# XP_040511080.1 – stress-induced-phosphoprotein 1 isoform X1, Gallus gallus

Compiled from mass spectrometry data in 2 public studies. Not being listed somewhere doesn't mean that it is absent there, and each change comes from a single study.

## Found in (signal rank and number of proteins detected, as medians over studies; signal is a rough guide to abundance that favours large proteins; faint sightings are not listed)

- DF-1 cells [#140 of 2800 (1 study)]
- DF-1 cells (Gallus gallus with Infectious bursal disease virus) [#150 of 2900 (1 study)]
- upper beak epithelium [#220 of 1500 (1 study)]
- egg tooth [#310 of 1400 (1 study)]